== Compounds identified in culture supernatant of the cyanobacterium Mastigocladus laminosus SAG 4.840 ==

Mastigocladus laminosus is a thermophilic, branching cyanobacterium that forms heterocysts and is often found in hot springs. Shaking-flask cultures were centrifuged, the supernatant was extracted by solid-phase extraction, and the extract was analysed by LC-MS/MS. Compound names come from matching fragment spectra against reference libraries.

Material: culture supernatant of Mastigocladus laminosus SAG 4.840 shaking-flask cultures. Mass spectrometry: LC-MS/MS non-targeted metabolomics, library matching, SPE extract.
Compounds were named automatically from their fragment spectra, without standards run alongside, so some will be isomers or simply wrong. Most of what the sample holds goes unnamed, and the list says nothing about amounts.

6-Propionylpteridine-2,4(1H,3H)-dione; cyclo(Tyr-Pro); Loliolide; Lumichrome; N6-Threonylcarbamoyladenosine; Val-Trp.

cyclo(Tyr-Pro) is a diketopiperazine that many microbes produce, and it can also form spontaneously from linear dipeptides. Loliolide is an oxidation product of carotenoids.